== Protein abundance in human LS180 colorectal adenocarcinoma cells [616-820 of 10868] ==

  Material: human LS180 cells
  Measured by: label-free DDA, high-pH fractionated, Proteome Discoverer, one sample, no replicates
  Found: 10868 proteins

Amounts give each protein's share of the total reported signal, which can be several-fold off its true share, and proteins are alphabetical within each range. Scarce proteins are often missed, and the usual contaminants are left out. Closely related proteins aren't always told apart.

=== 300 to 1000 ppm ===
sn-1-specific diacylglycerol lipase ABHD11 (ABHD11) [Q8NFV4]; Cytoplasmic aconitate hydratase (ACO1) [P21399]; Long-chain-fatty-acid--CoA ligase 5 (ACSL5) [Q9ULC5]; Aminoacylase-1 (ACY1) [Q03154]; Alkyldihydroxyacetonephosphate synthase, peroxisomal (AGPS) [O00116]; Activator of 90 kDa heat shock protein ATPase homolog 1 (AHSA1) [O95433]; Adenylate kinase 2, mitochondrial (AK2) [P54819]; Fructose-bisphosphate aldolase C (ALDOC) [P09972]; Annexin A11 (ANXA11) [P50995]; Aspartyl/asparaginyl beta-hydroxylase (ASPH) [Q12797]; V-type proton ATPase catalytic subunit A (ATP6V1A) [P38606]; CD44 antigen (CD44) [P16070]; Gelsolin (CONT_sp); COP9 signalosome complex subunit 4 (COPS4) [Q9BT78]; Carnitine O-palmitoyltransferase 1, liver isoform (CPT1A) [P50416]; Cysteine and glycine-rich protein 1 (CSRP1) [P21291]; NADH-cytochrome b5 reductase 3 (CYB5R3) [P00387].
Cytochrome c (CYCS) [P99999]; Dynactin subunit 1 (DCTN1) [Q14203]; N(G),N(G)-dimethylarginine dimethylaminohydrolase 1 (DDAH1) [O94760]; ATP-dependent RNA helicase DDX18 (DDX18) [Q9NVP1]; DNA (cytosine-5)-methyltransferase 1 (DNMT1) [P26358]; Dipeptidyl peptidase 3 (DPP3) [Q9NY33]; Early endosome antigen 1 (EEA1) [Q15075]; Eukaryotic translation initiation factor 2A (EIF2A) [Q9BY44]; Eukaryotic translation initiation factor 3 subunit F (EIF3F) [O00303]; Eukaryotic translation initiation factor 3 subunit H (EIF3H) [O15372]; Eukaryotic translation initiation factor 4B (EIF4B) [P23588]; S-formylglutathione hydrolase (ESD) [P10768]; Phenylalanine--tRNA ligase beta subunit (FARSB) [Q9NSD9]; Flap endonuclease 1 (FEN1) [P39748]; Glyoxylate reductase/hydroxypyruvate reductase (GRHPR) [Q9UBQ7]; GTP-binding protein 4 (GTPBP4) [Q9BZE4]; Host cell factor 1 (HCFC1) [P51610].
Hexokinase-2 (HK2) [P52789]; High mobility group protein HMG-I/HMG-Y (HMGA1) [P17096]; High mobility group protein B3 (HMGB3) [O15347]; Isoleucine--tRNA ligase, mitochondrial (IARS2) [Q9NSE4]; Inositol 1,4,5-trisphosphate-gated calcium channel ITPR3 (ITPR3) [Q14573]; KH domain-containing, RNA-binding, signal transduction-associated protein 1 (KHDRBS1) [Q07666]; Ladinin-1 (LAD1) [O00515]; Metastasis-associated protein MTA2 (MTA2) [O94776]; Protein LYRIC (MTDH) [Q86UE4]; Mucin-6 (MUC6) [Q6W4X9]; Unconventional myosin-XVIIIa (MYO18A) [Q92614]; Unconventional myosin-Ib (MYO1B) [O43795]; NADH dehydrogenase [ubiquinone] iron-sulfur protein 2, mitochondrial (NDUFS2) [O75306]; Nuclear migration protein nudC (NUDC) [Q9Y266]; Nuclear pore complex protein Nup93 (NUP93) [Q8N1F7]; Dynamin-like GTPase OPA1, mitochondrial (OPA1) [O60313]; Succinyl-CoA:3-ketoacid coenzyme A transferase 1, mitochondrial (OXCT1) [P55809].
Polyadenylate-binding protein 4 (PABPC4) [Q13310]; Serine/threonine-protein kinase PAK 2 (PAK2) [Q13177]; Pyruvate dehydrogenase E1 component subunit beta, mitochondrial (PDHB) [P11177]; Pyridoxal kinase (PDXK) [O00764]; Presequence protease, mitochondrial (PITRM1) [Q5JRX3]; Plastin-1 (PLS1) [Q14651]; Mitochondrial-processing peptidase subunit alpha (PMPCA) [Q10713]; Protein phosphatase 1G (PPM1G) [O15355]; Protein arginine N-methyltransferase 5 (PRMT5) [O14744]; Proteasome subunit beta type-7 (PSMB7) [Q99436]; 26S proteasome non-ATPase regulatory subunit 4 (PSMD4) [P55036]; 26S proteasome non-ATPase regulatory subunit 6 (PSMD6) [Q15008]; Histone-binding protein RBBP4 (RBBP4) [Q09028]; Rho-associated protein kinase 2 (ROCK2) [O75116]; Large ribosomal subunit protein eL19 (RPL19) [P84098]; Large ribosomal subunit protein eL43 (RPL37A) [P61513]; RuvB-like 1 (RUVBL1) [Q9Y265].
Serine--tRNA ligase, cytoplasmic (SARS1) [P49591]; Sterol carrier protein 2 (SCP2) [P22307]; Serpin B6 (SERPINB6) [P35237]; Sideroflexin-1 (SFXN1) [Q9H9B4]; SWI/SNF-related matrix-associated actin-dependent regulator of chromatin subfamily A member 5 (SMARCA5) [O60264]; Structural maintenance of chromosomes protein 4 (SMC4) [Q9NTJ3]; Sorbitol dehydrogenase (SORD) [Q00796]; Signal recognition particle subunit SRP72 (SRP72) [O76094]; Serrate RNA effector molecule homolog (SRRT) [Q9BXP5]; Serine/arginine-rich splicing factor 7 (SRSF7) [Q16629]; Succinate--CoA ligase [ADP/GDP-forming] subunit alpha, mitochondrial (SUCLG1) [P53597]; Treacle protein (TCOF1) [Q13428]; Thyroid hormone receptor-associated protein 3 (THRAP3) [Q9Y2W1]; Tumor protein D52 (TPD52) [P55327]; Thiosulfate sulfurtransferase (TST) [Q16762]; Thioredoxin reductase 1, cytoplasmic (TXNRD1) [Q16881]; Splicing factor U2AF 35 kDa subunit (U2AF1) [Q01081].

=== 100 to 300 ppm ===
ATP-binding cassette sub-family D member 3 (ABCD3) [P28288]; Palmitoyl-protein thioesterase ABHD10, mitochondrial (ABHD10) [Q9NUJ1]; Acetyl-CoA carboxylase 1 (ACACA) [Q13085]; Acetyl-CoA acetyltransferase, cytosolic (ACAT2) [Q9BWD1]; Apoptotic chromatin condensation inducer in the nucleus (ACIN1) [Q9UKV3]; Cytosolic acyl coenzyme A thioester hydrolase (ACOT7) [O00154]; Adenylosuccinate synthetase isozyme 2 (ADSS2) [P30520]; Afadin (AFDN) [P55196]; Glycogen debranching enzyme (AGL) [P35573]; Aminoacyl tRNA synthase complex-interacting multifunctional protein 1 (AIMP1) [Q12904]; A-kinase anchor protein 13 (AKAP13) [Q12802]; Aldehyde dehydrogenase family 3 member A2 (ALDH3A2) [P51648]; THO complex subunit 4 (ALYREF) [Q86V81]; Acidic leucine-rich nuclear phosphoprotein 32 family member A (ANP32A) [P39687]; Annexin A3 (ANXA3) [P12429]; AP-2 complex subunit alpha-1 (AP2A1) [O95782]; AP-3 complex subunit delta-1 (AP3D1) [O14617]; ADP-ribosylation factor 4 (ARF4) [P18085]; Ataxin-2-like protein (ATXN2L) [Q8WWM7]; Ribosome biogenesis protein BRX1 homolog (BRIX1) [Q8TDN6]; Mitotic checkpoint protein BUB3 (BUB3) [O43684]; Calpain small subunit 1 (CAPNS1) [P04632]; Cysteine--tRNA ligase, cytoplasmic (CARS1) [P49589]; Peripheral plasma membrane protein CASK (CASK) [O14936]; CD2-associated protein (CD2AP) [Q9Y5K6]; Cell division cycle 5-like protein (CDC5L) [Q99459].
Creatine kinase U-type, mitochondrial (CKMT1A) [P12532]; Clathrin interactor 1 (CLINT1) [Q14677]; Calponin-2 (CNN2) [Q99439]; CCR4-NOT transcription complex subunit 1 (CNOT1) [A5YKK6]; Catechol O-methyltransferase (COMT) [P21964]; Casein kinase II subunit alpha (CSNK2A1) [P68400]; CTP synthase 1 (CTPS1) [P17812]; ATP-dependent RNA helicase DDX42 (DDX42) [Q86XP3]; Probable ATP-dependent RNA helicase DDX6 (DDX6) [P26196]; Dynamin-1-like protein (DNM1L) [O00429]; Dynamin-2 (DNM2) [P50570]; Developmentally-regulated GTP-binding protein 1 (DRG1) [Q9Y295]; Desmoglein-2 (DSG2) [Q14126]; Enoyl-CoA delta isomerase 1, mitochondrial (ECI1) [P42126]; Eukaryotic translation initiation factor 3 subunit G (EIF3G) [O75821]; Eukaryotic translation initiation factor 4H (EIF4H) [Q15056]; Eukaryotic translation initiation factor 5 (EIF5) [P55010]; Eukaryotic translation initiation factor 6 (EIF6) [P56537]; ERO1-like protein alpha (ERO1A) [Q96HE7]; Protocadherin Fat 1 (FAT1) [Q14517]; Ubiquitin-like FUBI-ribosomal protein eS30 fusion protein (FAU) [P62861]; Glutaredoxin-3 (GLRX3) [O76003]; Golgin subfamily B member 1 (GOLGB1) [Q14789]; Cell surface A33 antigen (GPA33) [Q99795]; Glutathione synthetase (GSS) [P48637]; Hydroxyacyl-coenzyme A dehydrogenase, mitochondrial (HADH) [Q16836].
Beta-hexosaminidase subunit beta (HEXB) [P07686]; 3-hydroxyisobutyryl-CoA hydrolase, mitochondrial (HIBCH) [Q6NVY1]; Heterogeneous nuclear ribonucleoprotein H3 (HNRNPH3) [P31942]; Integrin alpha-2 (ITGA2) [P17301]; Isovaleryl-CoA dehydrogenase, mitochondrial (IVD) [P26440]; Leucine-rich repeat-containing protein 47 (LRRC47) [Q8N1G4]; Leucine-rich repeat flightless-interacting protein 1 (LRRFIP1) [Q32MZ4]; Putative RNA-binding protein Luc7-like 2 (LUC7L2) [Q9Y383]; Mesencephalic astrocyte-derived neurotrophic factor (MANF) [P55145]; Methylcrotonoyl-CoA carboxylase beta chain, mitochondrial (MCCC2) [Q9HCC0]; Midasin (MDN1) [Q9NU22]; Methionine aminopeptidase 1 (METAP1) [P53582]; Mitotic interactor and substrate of PLK1 (MISP) [Q8IVT2]; Proliferation marker protein Ki-67 (MKI67) [P46013]; Moesin (MSN) [P26038]; Cytochrome c oxidase subunit 2 (MT-CO2) [P00403]; Exosome RNA helicase MTR4 (MTREX) [P42285]; Nascent polypeptide-associated complex subunit alpha, muscle-specific form (NACA) [E9PAV3]; Nucleosome assembly protein 1-like 1 (NAP1L1) [P55209]; NADH dehydrogenase [ubiquinone] flavoprotein 1, mitochondrial (NDUFV1) [P49821]; Nuclear pore complex protein Nup155 (NUP155) [O75694]; Nuclear pore complex protein Nup205 (NUP205) [Q92621]; Nuclear pore complex protein Nup98-Nup96 (NUP98) [P52948]; Polyadenylate-binding protein 2 (PABPN1) [Q86U42]; Platelet-activating factor acetylhydrolase IB subunit beta (PAFAH1B1) [P43034]; Pyruvate carboxylase, mitochondrial (PC) [P11498].
PDZ and LIM domain protein 1 (PDLIM1) [O00151]; PDZ and LIM domain protein 5 (PDLIM5) [Q96HC4]; ATP-dependent 6-phosphofructokinase, muscle type (PFKM) [P08237]; Perilipin-3 (PLIN3) [O60664]; Mitochondrial-processing peptidase subunit beta (PMPCB) [O75439]; Pyridoxine-5'-phosphate oxidase (PNPO) [Q9NVS9]; NADPH--cytochrome P450 reductase (POR) [P16435]; Pre-mRNA-processing factor 6 (PRPF6) [O94906]; Proteasome subunit beta type-4 (PSMB4) [P28070]; 26S proteasome non-ATPase regulatory subunit 12 (PSMD12) [O00232]; 26S proteasome non-ATPase regulatory subunit 14 (PSMD14) [O00487]; Histone-binding protein RBBP7 (RBBP7) [Q16576]; RNA-binding protein 25 (RBM25) [P49756]; Protein RCC2 (RCC2) [Q9P258]; E3 ubiquitin-protein ligase RNF213 (RNF213) [Q63HN8]; Large ribosomal subunit protein eL22 (RPL22) [P35268]; RRP12-like protein (RRP12) [Q5JTH9]; Ribosomal RNA processing protein 1 homolog B (RRP1B) [Q14684]; Protein S100-A11 (S100A11) [P31949]; SAP domain-containing ribonucleoprotein (SARNP) [P82979]; Spliceosome associated factor 3, U4/U6 recycling protein (SART3) [Q15020]; Splicing factor 1 (SF1) [Q15637]; Splicing factor 3A subunit 3 (SF3A3) [Q12874]; Serine hydroxymethyltransferase, cytosolic (SHMT1) [P34896]; STE20-like serine/threonine-protein kinase (SLK) [Q9H2G2]; U2 small nuclear ribonucleoprotein A' (SNRPA1) [P09661].
Protein SON (SON) [P18583]; Signal recognition particle 14 kDa protein (SRP14) [P37108]; SRSF protein kinase 1 (SRPK1) [Q96SB4]; Serine/arginine-rich splicing factor 9 (SRSF9) [Q13242]; Signal transducer and activator of transcription 1-alpha/beta (STAT1) [P42224]; Succinate--CoA ligase [ADP-forming] subunit beta, mitochondrial (SUCLA2) [Q9P2R7]; Protein SGT1 homolog (SUGT1) [Q9Y2Z0]; Symplekin (SYMPK) [Q92797]; Lamina-associated polypeptide 2, isoform alpha (TMPO) [P42166]; Transportin-1 (TNPO1) [Q92973]; Mitochondrial import receptor subunit TOM70 (TOMM70) [O94826]; Tropomyosin alpha-3 chain (TPM3) [P06753]; Tubulin alpha-1C chain (TUBA1C) [Q9BQE3]; U2 snRNP-associated SURP motif-containing protein (U2SURP) [O15042]; Non-selective voltage-gated ion channel VDAC3 (VDAC3) [Q9Y277]; Xaa-Pro aminopeptidase 1 (XPNPEP1) [Q9NQW7].